# Mycobacterium tuberculosis Conserved protein (Rv3075c)

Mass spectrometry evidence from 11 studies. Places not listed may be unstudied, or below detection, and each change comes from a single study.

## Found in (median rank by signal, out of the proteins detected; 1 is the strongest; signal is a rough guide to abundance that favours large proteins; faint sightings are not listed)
cultured cells	#370 of 2100 (10 studies, middle half 290 to 470)

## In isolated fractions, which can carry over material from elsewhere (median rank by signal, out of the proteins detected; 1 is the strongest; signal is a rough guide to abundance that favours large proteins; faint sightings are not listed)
cultured cells, culture medium	#120 of 780 (1 study)

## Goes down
acid stress pH 4.5 vs pH 6.5 — culture filtrate of Mycobacterium tuberculosis clinical isolate S169 cultures — 1.5× (n=3)